== Cmc2, COX assembly mitochondrial protein in Rattus norvegicus ==

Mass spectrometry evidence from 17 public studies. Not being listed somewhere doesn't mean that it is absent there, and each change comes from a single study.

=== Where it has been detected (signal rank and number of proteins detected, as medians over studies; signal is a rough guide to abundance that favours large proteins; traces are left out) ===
* atrial cardiomyocytes: no. 1200 of 4400 (1 study)
* liver: no. 2000 of 3700 (2 studies, 1300 to 2800)
* left ventricle: no. 2500 of 5400 (1 study)
* heart: no. 2400 of 4600 (5 studies, 1400 to 3400)
* right ventricle: no. 2600 of 5300 (1 study)
* hippocampus: no. 4200 of 8500 (2 studies, 3600 to 4900)
* kidney tubules: no. 3600 of 5900 (1 study)
* spinal cord: no. 4000 of 6900 (2 studies, 3900 to 4200)
* primitive heart tube: no. 4500 of 7100 (1 study)
* bone marrow mesenchymal stromal cells: no. 4900 of 7300 (1 study)

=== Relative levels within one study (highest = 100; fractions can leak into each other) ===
* left ventricle 100, right ventricle 93, right atrium 24, left atrium 22

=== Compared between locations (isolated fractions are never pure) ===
* defect callus with scaffold vs contralateral bone, diabetic rats, 21 days, in femoral bone tissue of rats: 2.7-fold higher (n=4)
* left atrium vs left ventricle, in heart tissue of rats: 4.5-fold lower (n=3)
* right atrium vs right ventricle, in heart tissue of rats: 3.5-fold lower (n=3)